# PP_4941 Uncharacterized protein, Pseudomonas putida [Q88D86]

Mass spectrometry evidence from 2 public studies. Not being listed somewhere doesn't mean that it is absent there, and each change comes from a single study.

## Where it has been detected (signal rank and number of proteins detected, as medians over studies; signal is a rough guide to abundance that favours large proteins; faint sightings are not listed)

cultured cells	#2000 of 3700 (1 study)

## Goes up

24 h vs 8 h in deepwell plates — Pseudomonas putida KT2440 engineered strain 2595 — 4.6x (n=3)
48 h vs 8 h in deepwell plates — Pseudomonas putida KT2440 engineered strain 2595 — 5.4x (n=3)
24 h vs 8 h in tubes — Pseudomonas putida KT2440 engineered strain 2595 — 2.9x (n=3)